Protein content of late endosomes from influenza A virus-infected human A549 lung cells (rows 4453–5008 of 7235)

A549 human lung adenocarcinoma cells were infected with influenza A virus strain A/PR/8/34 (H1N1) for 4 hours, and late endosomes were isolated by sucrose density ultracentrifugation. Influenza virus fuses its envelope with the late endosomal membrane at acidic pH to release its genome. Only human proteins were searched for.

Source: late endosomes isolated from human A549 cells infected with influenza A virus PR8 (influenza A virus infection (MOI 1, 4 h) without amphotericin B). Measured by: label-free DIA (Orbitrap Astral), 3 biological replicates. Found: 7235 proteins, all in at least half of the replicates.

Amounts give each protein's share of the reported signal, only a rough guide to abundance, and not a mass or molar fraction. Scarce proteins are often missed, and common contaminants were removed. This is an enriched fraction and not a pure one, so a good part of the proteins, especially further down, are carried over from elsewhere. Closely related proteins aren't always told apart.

Rank,Symbol,Abundance (ppm),Detected in,Known location
4453,IFT140,11,3/3,cytoplasm and cytoskeleton
4454,KIAA1217,11,3/3,cytoplasm and cytoskeleton
4455,AGO1,11,3/3,cytoplasm and p-body
4456,DNAAF5,11,3/3,cytoplasm and dynein axonemal particle
4457,NDUFS8,11,3/3,mitochondrion
4458,NELFA,11,3/3,nucleus
4459,EFNB3,11,3/3,membrane
4460,PIGW,11,3/3,endoplasmic reticulum
4461,AOC3,11,3/3,cell membrane
4462,MAP3K11,11,3/3,cytoplasm and cytoskeleton
4463,CSTF1,11,3/3,nucleus
4464,JAK2,11,3/3,endomembrane system and cytoplasm
4465,MCCC2,11,3/3,mitochondrion
4466,LRATD2,11,3/3,
4467,SNX15,11,3/3,cytoplasm and membrane
4468,NECAP2,11,3/3,cytoplasmic vesicle and clathrin-coated vesicle membrane
4469,MXRA7,11,3/3,membrane
4470,ST8SIA4,11,3/3,Golgi and secreted
4471,MTCH1,11,3/3,mitochondrion
4472,PRPF4,11,3/3,nucleus
4473,NUDT3,11,3/3,cytoplasm and nucleus
4474,AHCTF1,11,3/3,cytoplasm and nucleus
4475,ARHGAP35,11,3/3,cytoplasm and cytoskeleton
4476,RBM26,11,3/3,
4477,LAMA3,11,3/3,secreted and extracellular space
4478,UBAC1,11,3/3,cytoplasm
4479,TAPBPL,11,3/3,cell membrane and endoplasmic reticulum
4480,ADH7,11,3/3,cytoplasm
4481,TP53BP2,11,3/3,cytoplasm and perinuclear region
4482,INPP4B,11,3/3,
4483,CCNK,11,3/3,nucleus
4484,USP40,11,3/3,
4485,EGFL7,11,3/3,secreted and extracellular space
4486,SLIT3,11,3/3,secreted
4487,PLEKHM1,11,3/3,autolysosome membrane and endosome membrane
4488,TYW5,11,3/3,
4489,THOC5,11,3/3,nucleus and cytoplasm
4490,MFSD11,11,3/3,membrane
4491,NDUFA10,11,3/3,mitochondrion
4492,TPGS1,11,3/3,cytoplasm and cytoskeleton
4493,OXR1,11,3/3,mitochondrion
4494,KDM2A,11,3/3,nucleus and nucleoplasm
4495,UAP1L1,11,3/3,
4496,SAMD9,11,3/3,cytoplasm
4497,CRIP2,11,3/3,
4498,RNF41,11,3/3,
4499,NDUFAF3,11,3/3,nucleus and mitochondrion
4500,RTN3,11,3/3,endoplasmic reticulum and Golgi
4501,GNAO1,11,3/3,cell membrane and membrane
4502,CHML,11,3/3,cytoplasm and cytosol
4503,FNBP1,11,3/3,cytoplasm and cytoskeleton
4504,IGBP1,11,3/3,cytoplasm
4505,UAP1,11,3/3,cytoplasm and cytosol
4506,HNRNPF,11,3/3,nucleus and nucleoplasm
4507,BLTP1,11,3/3,cell membrane and endoplasmic reticulum
4508,GXYLT1,11,3/3,membrane
4509,BACE1,11,3/3,cell membrane and Golgi
4510,TLN2,11,3/3,cytoplasm and cell junction
4511,PAPOLG,11,3/3,nucleus
4512,ANAPC7,11,3/3,cytoplasm and cytoskeleton
4513,MYCBP2,11,3/3,nucleus and cell projection
4514,SUN1,11,3/3,nucleus
4515,GRTP1,11,3/3,
4516,ALDH18A1,11,3/3,mitochondrion
4517,HCCS,11,3/3,mitochondrion and membrane
4518,UBE2J1,11,3/3,endoplasmic reticulum
4519,TBC1D4,11,3/3,cytoplasm
4520,RNF185,11,3/3,mitochondrion and endoplasmic reticulum
4521,ENOPH1,11,3/3,cytoplasm and nucleus
4522,PHACTR4,11,3/3,cytoplasm and cell projection
4523,ECPAS,11,3/3,endoplasmic reticulum and endosome
4524,OCIAD2,11,3/3,endosome and mitochondrion
4525,SHB,11,3/3,cytoplasm and cell membrane
4526,POMP,11,3/3,cytoplasm and cytosol
4527,DENND5B,11,3/3,membrane
4528,ECD,11,3/3,cytoplasm and nucleus
4529,ALG14,11,3/3,endoplasmic reticulum
4530,TEAD1,11,3/3,nucleus
4531,NCOA5,11,3/3,nucleus
4532,TEDC1,11,3/3,cell projection and cilium
4533,HOOK3,11,3/3,cytoplasm and cytoskeleton
4534,RIF1,11,3/3,nucleus and chromosome
4535,ORC3,11,3/3,nucleus and chromosome
4536,ITGB6,11,3/3,cell membrane and cell junction
4537,CEP170,11,3/3,cytoplasm and cytoskeleton
4538,PRKAG2,11,3/3,
4539,B4GALT7,11,3/3,Golgi
4540,TRIP10,11,3/3,cytoplasm and cytoskeleton
4541,RPF1,11,3/3,nucleus and nucleolus
4542,DENND4A,11,3/3,nucleus
4543,PTPN9,11,3/3,cytoplasm
4544,CUSTOS,11,3/3,nucleus
4545,MRPL38,11,3/3,mitochondrion
4546,ADD2,11,3/3,cytoplasm and cytoskeleton
4547,UBE4A,11,3/3,cytoplasm
4548,LRIG1,11,3/3,cell membrane
4549,PCDH9,11,3/3,cell membrane
4550,DDX51,11,3/3,nucleus and nucleolus
4551,PIGB,11,3/3,endoplasmic reticulum
4552,UBE2T,11,3/3,nucleus
4553,TRUB1,11,3/3,nucleus and cytoplasm
4554,TMEM106A,11,3/3,cell membrane
4555,DCAF13,11,3/3,nucleus and nucleolus
4556,PIGG,11,3/3,endoplasmic reticulum
4557,HEATR5A,11,3/3,
4558,SINHCAF,10,3/3,nucleus
4559,TPST2,10,3/3,Golgi
4560,SRSF2,10,3/3,nucleus and nucleoplasm
4561,KDELR3,10,3/3,endoplasmic reticulum and Golgi
4562,PLPBP,10,3/3,
4563,TBL1XR1,10,3/3,nucleus
4564,CEP131,10,3/3,cytoplasm and cytoskeleton
4565,C6orf47,10,3/3,
4566,PGM2L1,10,3/3,cytoplasm and cytosol
4567,SRPK2,10,3/3,cytoplasm and nucleus
4568,CNOT2,10,3/3,cytoplasm and nucleus
4569,JOSD1,10,3/3,cell membrane and cytoplasm
4570,ATXN2,10,3/3,cytoplasm
4571,USP3,10,3/3,nucleus and cytoplasm
4572,RIOX2,10,3/3,nucleus and nucleolus
4573,SETD3,10,3/3,cytoplasm and nucleus
4574,ATAD2,10,3/3,nucleus
4575,ABCB1,10,3/3,cell membrane and apical cell membrane
4576,NOL11,10,3/3,nucleus and nucleolus
4577,NANS,10,3/3,
4578,WDR72,10,3/3,cytoplasmic vesicle
4579,FAM98C,10,3/3,
4580,SPDL1,10,3/3,cytoplasm and cytoskeleton
4581,DYRK1B,10,2/3,nucleus and nucleolus
4582,LAMC2,10,3/3,secreted and extracellular space
4583,TRAFD1,10,3/3,
4584,ATP5MJ,10,3/3,mitochondrion
4585,GALNT13,10,3/3,Golgi
4586,TRIP4,10,3/3,nucleus and cytoplasm
4587,CYSRT1,10,3/3,cornified envelope
4588,TIMM23,10,3/3,mitochondrion
4589,LCMT1,10,3/3,
4590,ZDHHC14,10,3/3,endoplasmic reticulum and Golgi
4591,PACS1,10,3/3,Golgi
4592,POMK,10,3/3,endoplasmic reticulum
4593,NUDT16L1,10,3/3,nucleus
4594,RABEP1,10,3/3,cytoplasm and early endosome
4595,FAP,10,3/3,cell surface and cell membrane
4596,APOBEC3F,10,3/3,cytoplasm and p-body
4597,DDX39B,10,3/3,nucleus and cytoplasm
4598,MRPL48,10,3/3,mitochondrion
4599,LSM8,10,3/3,nucleus
4600,HDDC2,10,3/3,
4601,CAMK1D,10,3/3,cytoplasm and nucleus
4602,SAMD1,10,3/3,nucleus and chromosome
4603,MAN1A1,10,3/3,Golgi
4604,PRP4K,10,3/3,nucleus and chromosome
4605,IL1R1,10,3/3,membrane and cell membrane
4606,NKAP,10,3/3,nucleus
4607,MICALL1,10,3/3,recycling endosome membrane and late endosome membrane
4608,NDC80,10,3/3,nucleus and chromosome
4609,NDUFB3,10,3/3,mitochondrion
4610,ASPSCR1,10,3/3,endomembrane system and endoplasmic reticulum
4611,SART1,10,3/3,nucleus
4612,TCEAL4,10,3/3,nucleus
4613,ANKRD13A,10,3/3,cell membrane and late endosome
4614,RBM28,10,3/3,nucleus and nucleolus
4615,MRPL20,10,3/3,mitochondrion
4616,SNX9,10,3/3,cytoplasmic vesicle membrane and cell membrane
4617,UXT,10,3/3,cytoplasm and nucleus
4618,USP12,10,3/3,nucleus and cytoplasm
4619,CIAO3,10,3/3,
4620,MTHFD1L,10,3/3,mitochondrion
4621,MRPS22,10,3/3,mitochondrion
4622,C9JQL5,10,3/3,membrane
4623,PLRG1,10,3/3,nucleus
4624,PHLDB1,10,3/3,
4625,COG8,10,3/3,Golgi
4626,MRPL37,10,3/3,mitochondrion
4627,VPS54,10,3/3,Golgi and membrane
4628,ABL2,10,3/3,cytoplasm and cytoskeleton
4629,NBN,10,3/3,nucleus and chromosome
4630,POLR2A,10,3/3,nucleus and cytoplasm
4631,MRPL41,10,3/3,mitochondrion
4632,POLR2H,10,3/3,nucleus and nucleolus
4633,VPS8,10,3/3,early endosome
4634,SMARCAL1,10,2/3,nucleus
4635,STARD7,10,3/3,mitochondrion
4636,DPH2,10,3/3,
4637,PLEKHG4,10,3/3,
4638,ADPRS,10,3/3,nucleus and cytoplasm
4639,TBC1D31,10,3/3,cytoplasm and cytoskeleton
4640,COCH,10,3/3,secreted and extracellular space
4641,PRKD3,10,3/3,cytoplasm and membrane
4642,POLRMT,10,3/3,mitochondrion
4643,CC2D1B,10,3/3,nucleus
4644,RTF1,10,3/3,nucleus and nucleoplasm
4645,CHST11,10,3/3,Golgi
4646,TRAF1,10,3/3,
4647,MUC7,10,3/3,secreted
4648,HDAC6,10,3/3,cytoplasm and cytoskeleton
4649,DERA,10,3/3,cytoplasm and cytoplasmic granule
4650,LAMP3,10,3/3,cell surface and lysosome
4651,ANKRD17,10,3/3,cytoplasm and nucleus
4652,ELMO2,10,3/3,cytoplasm and cytosol
4653,CCNB2,10,3/3,
4654,CERS4,10,3/3,endoplasmic reticulum
4655,TYMS,10,3/3,nucleus and cytoplasm
4656,UTP20,10,3/3,nucleus and nucleolus
4657,EIF2AK3,10,3/3,endoplasmic reticulum
4658,CEP44,10,3/3,cytoplasm and cytoskeleton
4659,SARS2,10,3/3,mitochondrion
4660,ADNP,10,3/3,nucleus and chromosome
4661,MROH1,10,3/3,lysosome
4662,GORAB,10,3/3,cytoplasm and Golgi
4663,TTI1,10,3/3,cytoplasm
4664,MR1,10,3/3,cell membrane and endoplasmic reticulum
4665,SDSL,10,3/3,
4666,LGR6,10,3/3,cell membrane
4667,ZNRF3,10,3/3,cell membrane
4668,AGAP3,10,3/3,cytoplasm
4669,BCORL1,10,3/3,nucleus
4670,B4DLV5,9.9,3/3,
4671,HECTD4,9.9,3/3,membrane
4672,PLEKHF2,9.9,3/3,early endosome membrane and endoplasmic reticulum
4673,WDFY3,9.9,3/3,nucleus and cytoplasm
4674,MPV17L2,9.9,3/3,membrane and mitochondrion
4675,KDM3B,9.9,3/3,nucleus
4676,SRSF5,9.9,3/3,nucleus
4677,PEF1,9.9,3/3,cytoplasm and endoplasmic reticulum
4678,MVB12A,9.9,3/3,cytoplasm and nucleus
4679,CTR9,9.9,3/3,nucleus
4680,MTCL1,9.9,3/3,lateral cell membrane and apical cell membrane
4681,PSK-1,9.9,3/3,
4682,B4DS79,9.9,3/3,
4683,UHRF2,9.9,3/3,nucleus and chromosome
4684,STAT5A/STAT5B,9.9,3/3,cytoplasm and nucleus
4685,DMAP1,9.9,3/3,nucleus and cytoplasm
4686,INPPL1,9.9,3/3,cytoplasm and cytosol
4687,DNAAF10,9.8,3/3,dynein axonemal particle
4688,FAM83D,9.8,3/3,cytoplasm and cytoskeleton
4689,ABHD17C,9.8,3/3,recycling endosome membrane and cell projection
4690,UTP3,9.8,3/3,nucleus and nucleolus
4691,COL10A1,9.8,3/3,secreted and extracellular space
4692,LIMCH1,9.8,3/3,cytoplasm and cytoskeleton
4693,TMBIM4,9.8,3/3,Golgi
4694,AFG2B,9.8,3/3,cytoplasm and cytoskeleton
4695,RILPL1,9.8,3/3,cytoplasm and cytosol
4696,ABCB7,9.8,3/3,mitochondrion
4697,PARD6B,9.8,3/3,cytoplasm and cell membrane
4698,ATXN3,9.8,3/3,nucleus and lysosome
4699,EXTL3,9.8,3/3,endoplasmic reticulum and Golgi
4700,LMTK3,9.8,3/3,membrane and cell projection
4701,CDK6,9.8,3/3,cytoplasm and nucleus
4702,SUPT5H,9.8,3/3,nucleus
4703,DIDO1,9.8,3/3,cytoplasm and nucleus
4704,TRIM26,9.8,3/3,cytoplasm and nucleus
4705,PIN1,9.8,3/3,nucleus and cytoplasm
4706,TJP3,9.7,3/3,cell membrane and cell junction
4707,LYST,9.7,3/3,cytoplasm
4708,ADI1,9.7,3/3,cytoplasm and nucleus
4709,BAG1,9.7,3/3,nucleus and cytoplasm
4710,QNG1,9.7,3/3,
4711,SH3PXD2B,9.7,3/3,cytoplasm and cell projection
4712,PFKFB2,9.7,3/3,
4713,PWP2,9.7,3/3,nucleus and nucleolus
4714,YTHDF3,9.7,3/3,cytoplasm and cytosol
4715,NT5DC1,9.7,3/3,
4716,PUS1,9.7,3/3,mitochondrion and nucleus
4717,PARP16,9.7,3/3,endoplasmic reticulum
4718,SH3D19,9.7,3/3,cytoplasm and nucleus
4719,GNL2,9.7,3/3,nucleus and nucleolus
4720,TTC13,9.7,3/3,
4721,B3KW79,9.7,3/3,
4722,GJB3,9.7,3/3,cell membrane and cell junction
4723,POFUT2,9.6,3/3,endoplasmic reticulum and Golgi
4724,GKAP1,9.6,3/3,Golgi
4725,DHX37,9.6,3/3,nucleus and nucleolus
4726,NGEF,9.6,3/3,cytoplasm and membrane
4727,RALBP1,9.6,3/3,cell membrane and cytoplasm
4728,LINGO1,9.6,3/3,cell membrane
4729,DEPTOR,9.6,3/3,lysosome
4730,DHRS11,9.6,3/3,secreted
4731,UBXN1,9.6,3/3,cytoplasm
4732,MAPK8IP3,9.6,3/3,cytoplasm and Golgi
4733,PPP1R10,9.6,3/3,nucleus and chromosome
4734,ARHGEF26,9.6,3/3,cell projection and ruffle
4735,DENND1A,9.6,3/3,cytoplasmic vesicle and clathrin-coated vesicle membrane
4736,MBD2,9.6,3/3,nucleus and chromosome
4737,MRPL18,9.6,3/3,mitochondrion
4738,MINK1,9.6,3/3,cytoplasm and postsynaptic density
4739,BICC1,9.6,3/3,cytoplasm
4740,CLIC4,9.6,3/3,cytoplasm and cytoskeleton
4741,GPX4,9.6,3/3,mitochondrion and cytoplasm
4742,RBM8A,9.6,3/3,nucleus and cytoplasm
4743,LNX2,9.6,3/3,
4744,UBE2Z,9.6,3/3,cytoplasm and nucleus
4745,GRWD1,9.6,3/3,nucleus and nucleolus
4746,PAK1,9.6,3/3,cytoplasm and cell junction
4747,SWAP70,9.6,3/3,cytoplasm and cell membrane
4748,RAB38,9.6,3/3,cell membrane and melanosome
4749,FEM1B,9.6,3/3,cytoplasm and nucleus
4750,SMARCA1,9.5,3/3,nucleus and chromosome
4751,RELT,9.5,3/3,cell membrane and cytoplasm
4752,BDKRB2,9.5,3/3,cell membrane
4753,ARL5A,9.5,3/3,
4754,ENTPD5,9.5,3/3,endoplasmic reticulum and secreted
4755,RPL36AL,9.5,3/3,cytoplasm
4756,MYD88,9.5,3/3,cytoplasm and nucleus
4757,ADGRL2,9.5,3/3,postsynaptic cell membrane
4758,PGM3,9.5,3/3,
4759,SNX33,9.5,3/3,cytoplasm and cytosol
4760,FCGRT,9.5,3/3,cell membrane and endosome membrane
4761,CALB2,9.5,3/3,synapse and cell projection
4762,SPAG5,9.5,3/3,cytoplasm and cytoskeleton
4763,NDUFS7,9.5,3/3,mitochondrion
4764,PCDHGB1,9.5,3/3,cell membrane
4765,CFAP298,9.5,3/3,cytoplasm and cytoskeleton
4766,TCTN1,9.5,3/3,cytoplasm and cytoskeleton
4767,PAPSS2,9.5,3/3,
4768,FGD6,9.5,3/3,cytoplasm and cytoskeleton
4769,SIKE1,9.5,3/3,cytoplasm
4770,SLFN5,9.4,3/3,
4771,MAD1L1,9.4,3/3,nucleus and chromosome
4772,RNFT1,9.4,3/3,endoplasmic reticulum
4773,ARID1A,9.4,3/3,nucleus
4774,MICB,9.4,3/3,cell membrane
4775,ULBP1,9.4,3/3,cell membrane and endoplasmic reticulum
4776,KIF3C,9.4,3/3,cytoplasm and cytoskeleton
4777,DNAI4,9.4,3/3,cytoplasm and cytoskeleton
4778,RRP1,9.4,3/3,nucleus and nucleolus
4779,PAXX,9.4,3/3,nucleus and chromosome
4780,PRKRA,9.4,3/3,cytoplasm and perinuclear region
4781,RBM27,9.4,3/3,cytoplasm and nucleus
4782,MAP2K1,9.4,3/3,cytoplasm and cytoskeleton
4783,AARS2,9.4,3/3,mitochondrion
4784,KEAP1,9.4,3/3,cytoplasm and nucleus
4785,ATG12,9.4,3/3,cytoplasm and preautophagosomal structure membrane
4786,RBM7,9.4,3/3,nucleus and nucleoplasm
4787,BNIP3,9.4,3/3,mitochondrion
4788,SMAD1,9.4,3/3,cytoplasm and nucleus
4789,DMTN,9.4,3/3,cytoplasm and cytosol
4790,FAM89A,9.4,3/3,
4791,DSE,9.4,3/3,endoplasmic reticulum and Golgi
4792,USP13,9.4,3/3,cytoplasm
4793,SPATA20,9.4,3/3,secreted
4794,SH2D4A,9.4,3/3,cytoplasm
4795,EHHADH,9.4,3/3,peroxisome
4796,TNKS2,9.3,3/3,cytoplasm and Golgi
4797,MARCHF5,9.3,3/3,mitochondrion and endoplasmic reticulum
4798,MRPL9,9.3,3/3,mitochondrion
4799,DSC2,9.3,3/3,cell membrane and cell junction
4800,DDX54,9.3,3/3,nucleus and nucleolus
4801,RCOR1,9.3,3/3,nucleus
4802,NDUFA9,9.3,3/3,mitochondrion
4803,CEP76,9.3,3/3,cytoplasm and cytoskeleton
4804,SAP30BP,9.3,3/3,nucleus
4805,DAB2IP,9.3,3/3,cytoplasm and cell membrane
4806,AFG2A,9.3,3/3,cytoplasm and mitochondrion
4807,ATG7,9.3,3/3,cytoplasm and preautophagosomal structure
4808,PAG1,9.3,3/3,cell membrane
4809,DNPH1,9.3,3/3,cytoplasm and nucleus
4810,CPSF2,9.3,3/3,nucleus
4811,ZC3H11A,9.3,3/3,nucleus
4812,XRN1,9.3,3/3,cytoplasm
4813,DDX56,9.2,3/3,nucleus and nucleolus
4814,SMAD4,9.2,3/3,cytoplasm and nucleus
4815,KLK10,9.2,3/3,secreted
4816,HELZ2,9.2,3/3,cytoplasm
4817,DHRS9,9.2,3/3,microsome membrane and endoplasmic reticulum
4818,DVL2,9.2,3/3,cell membrane and cytoplasm
4819,SLC22A4,9.2,3/3,apical cell membrane and basal cell membrane
4820,EXOSC2,9.2,3/3,cytoplasm and nucleus
4821,RIN1,9.2,3/3,cytoplasm and membrane
4822,UTP15,9.2,3/3,nucleus and nucleolus
4823,ANK1,9.2,3/3,cytoplasm and cytoskeleton
4824,NDST2,9.2,3/3,Golgi
4825,POLR3A,9.2,3/3,nucleus and cytoplasm
4826,IL37,9.2,3/3,cytoplasm and cytosol
4827,MRPS7,9.2,3/3,mitochondrion
4828,ZC3H13,9.2,3/3,nucleus and nucleoplasm
4829,DYSF,9.2,3/3,cell membrane and sarcolemma
4830,SNX8,9.2,3/3,early endosome membrane
4831,SUPV3L1,9.2,3/3,nucleus and mitochondrion
4832,CDK11B,9.2,3/3,cytoplasm and nucleus
4833,BMP2K,9.2,3/3,nucleus
4834,TENT4A,9.2,3/3,cytoplasm and nucleus
4835,THOC7,9.2,3/3,cytoplasm and nucleus
4836,DDX20,9.1,3/3,cytoplasm and nucleus
4837,UQCR10,9.1,3/3,mitochondrion
4838,MKLN1,9.1,3/3,cytoplasm and cytosol
4839,ARHGAP5,9.1,3/3,cytoplasm and cell membrane
4840,HAUS4,9.1,3/3,cytoplasm and cytoskeleton
4841,CPSF3,9.1,3/3,nucleus
4842,ASAP1,9.1,3/3,cytoplasm and membrane
4843,OTUD4,9.1,3/3,cytoplasm and nucleus
4844,SUCLG1,9.1,3/3,mitochondrion
4845,ALG3,9.1,3/3,endoplasmic reticulum
4846,ICA1,9.1,3/3,cytoplasm and cytosol
4847,ACADS,9.1,3/3,mitochondrion
4848,MSRA,9.1,3/3,mitochondrion and cytoplasm
4849,POLD1,9.1,3/3,nucleus
4850,DFFA,9.1,3/3,cytoplasm
4851,ASH2L,9.1,3/3,nucleus
4852,NDRG4,9.1,3/3,cytoplasm and cytosol
4853,CC2D2A,9.1,3/3,cytoplasm and cytoskeleton
4854,SMO,9.1,3/3,cell membrane and cell projection
4855,METTL5,9.1,3/3,nucleus and presynapse
4856,IREB2,9.1,3/3,cytoplasm
4857,PEX19,9,3/3,cytoplasm and peroxisome
4858,TRAPPC10,9,3/3,Golgi
4859,WRAP73,9,3/3,cytoplasm and cytoskeleton
4860,MTARC2,9,3/3,mitochondrion and peroxisome
4861,WDR33,9,3/3,nucleus
4862,AP1S2,9,3/3,Golgi and cytoplasmic vesicle membrane
4863,GTSE1,9,3/3,cytoplasm and cytoskeleton
4864,OPN3,9,3/3,cell membrane and cytoplasm
4865,ARMC8,9,3/3,nucleus and cytoplasm
4866,SELENOO,9,3/3,mitochondrion
4867,KRR1,9,3/3,nucleus and nucleolus
4868,WDR12,9,3/3,nucleus and nucleolus
4869,ANKS3,9,3/3,cell projection and cilium
4870,TXNDC11,9,3/3,endoplasmic reticulum
4871,MRPL44,9,3/3,mitochondrion
4872,REL,9,3/3,nucleus
4873,ITFG2,9,3/3,lysosome
4874,GRPEL1,9,3/3,mitochondrion
4875,AMACR,9,3/3,peroxisome and mitochondrion
4876,OGDH,9,3/3,mitochondrion and nucleus
4877,EED,9,3/3,nucleus and chromosome
4878,TESC,9,3/3,nucleus and cytoplasm
4879,VIRMA,9,3/3,nucleus and nucleoplasm
4880,STK38,9,3/3,nucleus and cytoplasm
4881,CBR4,9,3/3,mitochondrion
4882,RPRD2,9,3/3,
4883,OTUD6B,9,3/3,
4884,PHF2,9,3/3,nucleus and nucleolus
4885,GGT5,9,3/3,membrane
4886,SLC9B2,8.9,3/3,cell membrane and mitochondrion
4887,SPC24,8.9,3/3,nucleus and chromosome
4888,CDC16,8.9,3/3,cytoplasm and cytoskeleton
4889,MTMR1,8.9,3/3,cell membrane and cytoplasm
4890,AMPD2,8.9,3/3,
4891,RNF214,8.9,3/3,
4892,HAUS5,8.9,3/3,cytoplasm and cytoskeleton
4893,GPX3,8.9,3/3,secreted
4894,EXD2,8.9,3/3,mitochondrion and nucleus
4895,PLEKHG3,8.9,3/3,cytoplasm and cytoskeleton
4896,STAT6,8.9,3/3,cytoplasm and nucleus
4897,TMEM44,8.9,3/3,membrane
4898,RYR2,8.9,3/3,sarcoplasmic reticulum membrane
4899,GNPTAB,8.9,3/3,Golgi
4900,RHBDD2,8.9,3/3,Golgi
4901,LYPLA2,8.9,3/3,cytoplasm
4902,IER3IP1,8.9,3/3,endoplasmic reticulum
4903,SPECC1L,8.9,3/3,cytoplasm and cytoskeleton
4904,CDC34,8.8,3/3,cytoplasm and nucleus
4905,ACP7,8.8,3/3,secreted
4906,BIRC2,8.8,3/3,cytoplasm and nucleus
4907,ITPR2,8.8,3/3,endoplasmic reticulum and cytoplasmic vesicle
4908,NELFB,8.8,3/3,nucleus
4909,ABCF3,8.8,3/3,
4910,EDNRA,8.8,3/3,cell membrane
4911,UBQLN2,8.8,3/3,cytoplasm and nucleus
4912,PHPT1,8.8,3/3,cytoplasm
4913,SNX7,8.8,3/3,early endosome membrane
4914,DKK1/DKK2,8.8,3/3,secreted
4915,CD99L2,8.8,3/3,cell membrane and cell junction
4916,TANC1,8.8,3/3,postsynaptic density
4917,HYCC2,8.8,3/3,cytoplasm and cytosol
4918,DHFR,8.7,3/3,mitochondrion and cytoplasm
4919,ARID2,8.7,3/3,nucleus
4920,MORC4,8.7,3/3,nucleus
4921,UTP25,8.7,3/3,nucleus and nucleolus
4922,TRAPPC13,8.7,3/3,
4923,NBEAL1,8.7,3/3,
4924,SRGAP1,8.7,3/3,
4925,PXDN,8.7,3/3,secreted and extracellular space
4926,CRISPLD1,8.7,3/3,secreted
4927,AKAP13,8.7,3/3,cytoplasm and cytosol
4928,LRP4,8.7,3/3,cell membrane
4929,CBFB,8.7,3/3,nucleus
4930,SEMG2,8.7,2/3,secreted
4931,CMSS1,8.7,3/3,
4932,AP4B1,8.7,3/3,Golgi
4933,MKS1,8.7,3/3,cytoplasm and cytoskeleton
4934,TBCE,8.7,3/3,cytoplasm and cytoskeleton
4935,TMEM135,8.7,3/3,mitochondrion and peroxisome
4936,DPF2,8.7,3/3,nucleus and cytoplasm
4937,CIBAR1,8.7,3/3,cytoplasm and cytoskeleton
4938,PDPR,8.7,3/3,mitochondrion
4939,CUL7,8.7,3/3,cytoplasm and cytoskeleton
4940,CIC,8.7,3/3,nucleus
4941,TSEN34,8.7,3/3,nucleus and nucleolus
4942,MIPEP,8.7,3/3,mitochondrion
4943,TANK,8.7,3/3,cytoplasm
4944,TIMM9,8.6,3/3,mitochondrion
4945,PPP1R13L,8.6,3/3,cytoplasm and nucleus
4946,KIF9,8.6,3/3,cytoplasm and cytoskeleton
4947,HOMER3,8.6,3/3,cytoplasm and postsynaptic density
4948,UBE2S,8.6,3/3,
4949,KDM1A,8.6,3/3,nucleus and chromosome
4950,ZDHHC12,8.6,3/3,Golgi and endoplasmic reticulum
4951,MSRB3,8.6,3/3,endoplasmic reticulum and mitochondrion
4952,TNXB,8.6,2/3,secreted and extracellular space
4953,ADD3,8.6,3/3,cytoplasm and cytoskeleton
4954,DAZAP1,8.6,3/3,cytoplasm and nucleus
4955,PYCR2,8.6,3/3,cytoplasm and mitochondrion
4956,MRRF,8.6,3/3,mitochondrion
4957,ARMC6,8.6,3/3,
4958,LTN1,8.6,3/3,cytoplasm and cytosol
4959,CNTNAP3B,8.6,3/3,membrane
4960,PROS1,8.6,3/3,secreted
4961,FRG1,8.6,3/3,nucleus and cajal body
4962,WHAMM,8.6,3/3,cytoplasm and endoplasmic reticulum
4963,RALGAPA2,8.6,3/3,cytoplasm
4964,CHRAC1,8.6,3/3,nucleus
4965,POMGNT1,8.6,3/3,Golgi
4966,TACC3,8.6,3/3,cytoplasm and cytoskeleton
4967,ACAD11,8.5,3/3,peroxisome and mitochondrion
4968,PTPRU,8.5,3/3,cell junction and cell membrane
4969,PDXP,8.5,3/3,cytoplasm and cytosol
4970,GTF3C1,8.5,3/3,nucleus
4971,MME,8.5,3/3,cell membrane
4972,GJC1,8.5,3/3,cell membrane and cell junction
4973,REPS1,8.5,3/3,membrane and clathrin-coated pit
4974,EDC3,8.5,3/3,cytoplasm and p-body
4975,THNSL1,8.5,3/3,
4976,TM4SF18,8.5,3/3,membrane
4977,N4BP1,8.5,3/3,cytoplasm and cytosol
4978,SUMO1,8.5,3/3,nucleus and cytoplasm
4979,RASEF,8.5,3/3,cytoplasm and perinuclear region
4980,RANBP3,8.5,3/3,cytoplasm and nucleus
4981,MVK,8.5,3/3,cytoplasm and peroxisome
4982,NCK2,8.5,3/3,cytoplasm and endoplasmic reticulum
4983,MYO15B,8.5,3/3,cytoplasm
4984,URB2,8.5,3/3,nucleus and nucleolus
4985,RNF40,8.5,3/3,nucleus
4986,GALNT11,8.5,3/3,Golgi
4987,NCOA3,8.5,3/3,cytoplasm and nucleus
4988,RAD23A,8.5,2/3,nucleus
4989,LMF1,8.5,3/3,endoplasmic reticulum
4990,SNX18,8.5,3/3,endomembrane system and endosome membrane
4991,PIK3R2,8.5,3/3,
4992,RBM39,8.5,3/3,nucleus
4993,SFT2D3,8.5,3/3,membrane
4994,SBNO1,8.4,3/3,nucleus
4995,SEC14L2,8.4,3/3,cytoplasm and nucleus
4996,ABLIM1,8.4,3/3,cytoplasm and cytoskeleton
4997,DHRS13,8.4,3/3,secreted
4998,ARHGEF17,8.4,3/3,
4999,DNAJC11,8.4,3/3,mitochondrion
5000,NAA30,8.4,3/3,cytoplasm and nucleus
5001,PPM1H,8.4,3/3,nucleus and cytoplasm
5002,PEAK1,8.4,3/3,cytoplasm and cytoskeleton
5003,BET1,8.4,3/3,endoplasmic reticulum and Golgi
5004,PRKCH,8.4,3/3,cytoplasm
5005,FAM25A/FAM25C/FAM25G,8.4,3/3,
5006,MRPL24,8.4,3/3,mitochondrion
5007,NUDT2,8.4,3/3,
5008,BLTP3B,8.4,3/3,cytoplasm and cytosol